## L-serine deaminase (CELE_K01C8.1) in Caenorhabditis elegans [Q21080]

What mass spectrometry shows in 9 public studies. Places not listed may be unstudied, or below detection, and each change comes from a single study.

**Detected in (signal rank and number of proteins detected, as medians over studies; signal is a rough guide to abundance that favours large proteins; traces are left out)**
young adult: no. 1800 of 5200 (2 studies)
adult worm: no. 1300 of 2100 (1 study)
whole body: no. 2200 of 5100 (3 studies, 1300 to 3200)
whole organism: no. 2100 of 4100 (2 studies, 1200 to 3000)

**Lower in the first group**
adult day 10 vs adult day 5 [single whole adult Caenorhabditis elegans worms]: 3× (n=10)
added Sip1 vs no added chaperone [insoluble fraction of lysate from non-synchronized hsp-17 deletion Caenorhabditis elegans heated at 37 °C]: 1.7× (n=4)
day 5 vs day 1 of adulthood, wild type [whole adult C. elegans worms]: 3.1× (n=4)
adult day 12 vs adult day 2, both control RNAi [whole adult Caenorhabditis elegans worms fed E. coli HT115]: 2.3× (n=5)